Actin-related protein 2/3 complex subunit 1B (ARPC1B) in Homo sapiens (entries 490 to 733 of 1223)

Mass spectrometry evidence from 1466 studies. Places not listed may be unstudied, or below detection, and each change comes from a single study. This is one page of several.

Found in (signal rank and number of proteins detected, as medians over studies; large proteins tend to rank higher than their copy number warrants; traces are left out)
A431 cells; #1000 of 6200 (4 studies, 580 to 1100)
A2780 cells; #1000 of 6100 (4 studies, 810 to 1400)
A375 cells; #970 of 5800 (15 studies, middle half 640 to 1400)
olfactory mucosa; #740 of 3300 (1 study)
PEO1 cells; #1000 of 6300 (1 study)
dermal interstitial fluid; #460 of 1300 (1 study)
cartilage; #330 of 620 (1 study)
BJ-5ta cells; #1000 of 6400 (1 study)
colon goblet cells; #1100 of 6800 (1 study)
1BR3-hTERT cells; #1100 of 7400 (1 study)
prostate cancer organoids; #1100 of 7100 (1 study)
pancreatic β-like cell spheroids; #640 of 2400 (1 study)
myospheres; #660 of 2500 (1 study)
NUGC-4 cells; #640 of 2300 (1 study)
MOLT-4 cells; #1000 of 5600 (2 studies, 960 to 1000)
NB1 cells; #1200 of 8300 (2 studies, 650 to 1800)
OECM-1 cells; #1100 of 6700 (1 study)
HCT116 cells; #960 of 5100 (34 studies, middle half 730 to 1300)
HaCaT cells; #650 of 2300 (10 studies, middle half 560 to 720)
3D intestinal model; #440 of 1100 (1 study)
sural nerve; #410 of 920 (1 study)
JeKo-1 cells; #1000 of 5500 (1 study)
myotubes; #680 of 2500 (3 studies, 520 to 740)
colon cancer cells; #1100 of 6100 (1 study)
SW1990 cells; #1100 of 7000 (1 study)
H441 cells; #1200 of 7600 (3 studies, 1100 to 1700)
hematopoietic stem cells; #810 of 3500 (1 study)
high-grade glioma; #940 of 4600 (1 study)
MKN45 cells; #680 of 2400 (1 study)
iris; #730 of 2800 (1 study)
colon organoids; #810 of 3300 (3 studies, 350 to 820)
SUIT-2 cells; #670 of 2300 (2 studies)
colon; #920 of 4300 (9 studies, middle half 660 to 1200)
epidermis of skin equivalent; #850 of 3700 (1 study)
B-ALL cells; #600 of 1800 (1 study)
MEL202 R625G-DEG cells; #1300 of 7900 (1 study)
OVCAR-8 cells; #1100 of 6300 (2 studies, 310 to 2000)
HGEK-16 gingival keratinocytes (Homo sapiens with Aggregatibacter aphrophilus with Aggregatibacter actinomycetemcomitans); #820 of 3300 (1 study)
MDA-MB-435 cells; #640 of 2000 (1 study)
patient-derived glioblastoma cells; #910 of 4100 (1 study)
Huh1 cells; #1100 of 5900 (2 studies, 840 to 1400)
3D intestinal model (Homo sapiens with Entamoeba histolytica); #500 of 1200 (1 study)
HPDE cells; #720 of 2500 (1 study)
skin; #840 of 3400 (10 studies, middle half 720 to 950)
jejunal enteroids; #1200 of 6700 (1 study)
451Lu cells; #910 of 4000 (1 study)
HepG2 cells; #1100 of 6000 (20 studies, middle half 940 to 1400)
mitral valve; #790 of 3000 (1 study)
jejunal mucosa; #1200 of 6400 (1 study)
MKN cells; #690 of 2200 (1 study)
mesangial cells; #1200 of 6800 (1 study)
colorectal adenoma; #1100 of 5200 (2 studies, 420 to 1700)
SCC-25 cells; #840 of 3300 (1 study)
tumor pericytes; #1100 of 5600 (1 study)
dermal microvascular endothelial cells; #1200 of 6700 (2 studies, 640 to 1800)
mature scar; #550 of 1400 (1 study)
SeAx cells; #870 of 3500 (1 study)
temporal artery; #960 of 4200 (1 study)
SK-N-SH cells (Homo sapiens with Severe acute respiratory syndrome coronavirus 2); #1000 of 4600 (1 study)
kidney cortex; #830 of 3100 (3 studies, 370 to 1100)
N/TERT keratinocytes; #1000 of 4700 (1 study)
HGEK-16 gingival keratinocytes; #820 of 3100 (1 study)
H1688 cells; #690 of 2200 (1 study)
HCA2 fibroblasts; #660 of 2000 (1 study)
H4 neuroglioma cells; #880 of 3500 (1 study)
CFPAC-1 cells; #700 of 2200 (2 studies, 670 to 730)
intestine; #700 of 2200 (1 study)
bone marrow stromal stem cells; #910 of 3700 (1 study)
vertebra bone marrow; #1100 of 5400 (1 study)
cultured breast cell line; #1300 of 6900 (1 study)
Panc 10.05 cells; #1100 of 5500 (1 study)
neuroepithelial stem cells; #860 of 3200 (1 study)
NT2-D1 cells; #1100 of 4800 (1 study)
glioblastoma cells; #1200 of 6400 (5 studies, 550 to 1500)
MCF7 and T47D cells; #1300 of 7400 (1 study)
NUGC cells; #720 of 2200 (1 study)
left atrium; #1100 of 5300 (1 study)
bone marrow mesenchymal stromal cells; #1100 of 4800 (2 studies, 450 to 1700)
adrenal medulla; #760 of 2400 (1 study)
HFFF-TERT fibroblasts (Homo sapiens with Human betaherpesvirus 5); #1300 of 7000 (2 studies, 1200 to 1400)
low-grade serous ovarian cancer cells; #900 of 3400 (1 study)
craniopharyngioma; #920 of 3600 (1 study)
PC-3 cells; #1200 of 5800 (10 studies, middle half 670 to 1600)
urinary bladder; #610 of 1600 (1 study)
proximal tubular epithelial cells; #1200 of 6400 (1 study)
liver; #1100 of 4700 (19 studies, middle half 840 to 1500)
BT-474 cells; #1200 of 5800 (4 studies, 810 to 3200)
AMO-1 cells; #990 of 3900 (2 studies, 790 to 1200)
meningioma; #640 of 1600 (2 studies, 530 to 750)
HGEK-16 gingival keratinocytes (Homo sapiens with Aggregatibacter aphrophilus); #920 of 3300 (1 study)
T2 cells; #1100 of 4700 (1 study)
pancreatic neuroendocrine neoplasm; #1300 of 7000 (1 study)
Huh7 cells (Homo sapiens with MERS coronavirus); #1300 of 6900 (1 study)
LS174T cells; #1100 of 4700 (2 studies, 710 to 1500)
DU145 cells; #1300 of 6200 (2 studies, 1000 to 1500)
colon mucosa; #980 of 3700 (4 studies, 410 to 1500)
Hs 578T cells; #1200 of 5600 (2 studies, 1100 to 1300)
Huh-7 Lunet cells; #840 of 2700 (1 study)
H9 embryonic stem cells; #1100 of 4600 (1 study)
colon submucosa/wall; #890 of 3000 (1 study)
amniotic fluid cells; #850 of 2700 (1 study)
NCI-H292 cells; #740 of 2000 (1 study)
A431/CCKBR cells; #980 of 3500 (1 study)
occipital artery; #1100 of 4200 (1 study)
OE33 cells; #1100 of 4600 (2 studies, 240 to 2000)
visceral adipose tissue; #720 of 1900 (2 studies, 720 to 730)
H460 cells; #1100 of 4800 (2 studies, 910 to 1400)
HGEK-16 gingival keratinocytes (Homo sapiens with Aggregatibacter actinomycetemcomitans); #960 of 3300 (1 study)
Caki-1 cells; #780 of 2200 (3 studies, 230 to 1100)
olfactory neuroepithelial cells; #910 of 2900 (1 study)
exocrine pancreas; #1300 of 5800 (2 studies, 1100 to 1500)
HepAD38 cells; #1100 of 4400 (1 study)
A549 cells (Homo sapiens with Severe acute respiratory syndrome coronavirus 2); #1100 of 4100 (4 studies, 810 to 1500)
ABC-1 cells; #990 of 3300 (1 study)
blood plasma; #570 of 1100 (2 studies, 560 to 580)
skull bone marrow; #1100 of 4300 (1 study)
LN-18 cells; #820 of 2300 (1 study)
RH36 cells; #1100 of 4300 (1 study)
GSC456 glioblastoma stem cells; #1500 of 7000 (1 study)
coronary artery; #520 of 880 (1 study)
prostate cancer cells; #1600 of 8400 (2 studies, 1400 to 1800)
synovial membrane; #1500 of 7000 (1 study)
epithelial cells; #930 of 2900 (1 study)
HFE cells; #720 of 1700 (1 study)
meninges; #920 of 2800 (2 studies, 710 to 1100)
renal proximal tubular epithelial cells (Homo sapiens with BK polyomavirus); #1500 of 7500 (1 study)
pheochromocytoma cells; #1100 of 3600 (1 study)
subcutaneous adipose tissue; #980 of 3100 (4 studies, 760 to 1300)
pancreatic duct-like organoids; #1300 of 5200 (2 studies, 660 to 1900)
SH-SY5Y cells; #1500 of 7100 (15 studies, middle half 970 to 2000)
MO3.13 cells; #870 of 2400 (2 studies, 600 to 1100)
pancreatic islets; #1200 of 4700 (3 studies, 750 to 1800)
glioma stem cells; #1500 of 7000 (3 studies, 1500 to 1700)
Huh7 cells (Homo sapiens with Severe acute respiratory syndrome coronavirus 2); #1400 of 5900 (2 studies, 1300 to 1400)
LPS141 cells; #1500 of 6600 (1 study)
MelJuSo cells; #1300 of 5000 (2 studies, 1200 to 1400)
dermis; #860 of 2300 (3 studies, 360 to 1400)
gingiva; #680 of 1400 (1 study)
RMG-1 cells; #910 of 2500 (1 study)
renal proximal tubular epithelial cells; #1600 of 7500 (1 study)
KYSE-270 cells; #1600 of 8300 (1 study)
stem cell-derived cardiomyocyte aggregates; #1100 of 4000 (1 study)
gastric tumor tissue; #700 of 1500 (1 study)
T47D cells; #1300 of 5200 (6 studies, 850 to 2800)
retinal pigment epithelium; #1500 of 7100 (1 study)
SGBS preadipocytes; #930 of 2600 (1 study)
CHLA-266 cells; #960 of 2700 (1 study)
RERF-LC-KJ cells; #1100 of 3300 (1 study)
enteroids; #1500 of 6300 (1 study)
SU-DIPGXIII cells; #960 of 2600 (1 study)
bile duct; #1300 of 4600 (1 study)
primary hepatocytes; #1300 of 4900 (3 studies, 1100 to 1400)
dermal lymphatic endothelial cells; #1300 of 4600 (1 study)
22Rv1 cells; #1400 of 5200 (7 studies, 590 to 2700)
SK-BR-3 cells; #1400 of 5600 (3 studies, 420 to 2100)
gastric tumor stroma; #750 of 1500 (1 study)
urothelial cells; #1700 of 7500 (1 study)
iPSC-derived cardioids; #1300 of 4600 (1 study)
HFF cells infected with parasites (Toxoplasma gondii with Homo sapiens); #1200 of 4000 (1 study)
induced pluripotent stem cells; #1600 of 7300 (17 studies, middle half 1400 to 2000)
synovial fibroblasts; #1100 of 3200 (2 studies, 180 to 2000)
nasal mucosa; #560 of 860 (1 study)
RD cells (Homo sapiens with Enterovirus A71); #980 of 2600 (1 study)
HepaRG cells; #900 of 2200 (3 studies, 850 to 1400)
urothelial cells (Homo sapiens with BK polyomavirus); #1700 of 7500 (1 study)
GAMG cells; #1600 of 7000 (2 studies, 420 to 2800)
esophagus; #1100 of 3400 (5 studies, 870 to 1800)
HAP1 cells; #1600 of 7100 (11 studies, middle half 1300 to 2700)
kidney; #1100 of 3200 (7 studies, 290 to 1400)
anterior lens capsule; #1400 of 5500 (1 study)
SNU-423 cells; #1600 of 6600 (1 study)
iPSC-derived midbrain dopaminergic neurons; #1600 of 6800 (2 studies, 1000 to 2300)
Hep3B2.1-7 cells; #1600 of 6600 (1 study)
amnion; #920 of 2100 (1 study)
blood serum; #730 of 1300 (1 study)
right atrium; #1500 of 5200 (2 studies, 1200 to 1700)
K029A cells; #1600 of 6600 (1 study)
TT cells; #1800 of 8100 (1 study)
HBLAK cells; #1000 of 2400 (1 study)
H292 cells; #840 of 1700 (1 study)
UPMM3 cells; #1200 of 3200 (1 study)
AC16 cells (Homo sapiens with Severe acute respiratory syndrome coronavirus 2); #1400 of 4400 (1 study)
SUM159PT cells; #1500 of 5600 (5 studies, 320 to 2100)
UMRC-2 cells; #1000 of 2400 (1 study)
iPSC-derived cardiac cells; #1700 of 6800 (1 study)
decidua; #900 of 1900 (1 study)
NCM460 cells; #760 of 1300 (1 study)
brown adipocytes; #1200 of 3100 (1 study)
ChiPS4 cells; #1300 of 3900 (1 study)
SUIT-2.028 cells; #890 of 1700 (1 study)
MDA-MB-436 cells; #860 of 1600 (1 study)
placenta; #850 of 1600 (3 studies, 320 to 1400)
pluripotent stem cells; #1600 of 5600 (1 study)
iPSC-derived cardiomyocytes; #1700 of 6000 (5 studies, 1000 to 2800)
HEL cells; #1600 of 5500 (1 study)
glioblastoma tumor; #1200 of 3100 (1 study)
sperm; #1500 of 5000 (3 studies, 1400 to 2200)
mammary xenograft tumor (Homo sapiens with Mus musculus); #2000 of 8100 (1 study)
BPH1 cells; #860 of 1600 (1 study)
OV231 cells; #1800 of 7200 (1 study)
embryo; #760 of 1200 (1 study)
BT12 cells; #1100 of 2400 (1 study)
maternal-fetal contact region; #770 of 1200 (1 study)
thyroid; #980 of 1900 (3 studies, 710 to 1500)
prostate; #1100 of 2500 (3 studies, 870 to 1800)
A549-ACE2 cells (Homo sapiens with Severe acute respiratory syndrome coronavirus 2); #1700 of 5700 (3 studies, 490 to 2400)
intestinal epithelial cell monolayers; #1700 of 5500 (1 study)
T-REx-293 cells; #1900 of 7100 (2 studies, 1600 to 2200)
SCC61 cells; #1300 of 3300 (1 study)
glioblastoma stem cells; #1300 of 3400 (1 study)
UPMM2 cells; #1200 of 3000 (1 study)
Flp-In T-REx 293 cells; #2100 of 8300 (1 study)
293T cells (Homo sapiens with Severe acute respiratory syndrome coronavirus 2); #2000 of 7600 (1 study)
retina; #1100 of 2100 (1 study)
stratum corneum; #1400 of 3500 (1 study)
outer annulus fibrosus; #910 of 1500 (1 study)
iPS cells; #1500 of 3800 (4 studies, 1100 to 1700)
Huh7 xenograft tumor (Homo sapiens with Mus musculus); #1600 of 4400 (1 study)
prostate tumor orthograft (Homo sapiens with Mus musculus); #1300 of 3000 (1 study)
SK-N-BE(2)-C cells; #1600 of 4700 (1 study)
cardiac microtissue; #1400 of 3300 (1 study)
A549-ACE2 cells; #1800 of 5700 (3 studies, 470 to 2500)
left ventricle; #1800 of 5600 (4 studies, 1400 to 2700)
293T cells; #1800 of 5400 (2 studies, 1500 to 2000)
A673 cells; #1800 of 5900 (2 studies, 1400 to 2300)
CHP-212 cells; #1100 of 1900 (1 study)
skin tumor; #1900 of 6500 (1 study)
anus; #1200 of 2600 (1 study)
Ewing sarcoma cells; #2100 of 7300 (1 study)
Huh7 cells (Homo sapiens with Zika virus); #1000 of 1800 (1 study)
alveoli; #920 of 1400 (1 study)
hESC-derived organoids; #2100 of 7200 (1 study)
pancreatic ductal adenocarcinoma cells; #950 of 1400 (1 study)
embryonic stem cells; #2100 of 7100 (6 studies, 1000 to 4800)
UPMD2 cells; #1400 of 3200 (1 study)
HEK293 cells; #1900 of 6000 (42 studies, middle half 1500 to 2400)
HEK293 Flp-In cells; #2300 of 8400 (1 study)
TIG-3 cells; #2100 of 6700 (1 study)
BeWo b30 cells; #1600 of 4000 (1 study)
olfactory bulb; #1500 of 3300 (1 study)
urothelial tumor cells; #1600 of 3700 (1 study)
kidney tubules; #1800 of 5000 (1 study)
neural stem cells; #2400 of 8400 (2 studies)
stem cell-derived cerebral organoids; #1900 of 5600 (1 study)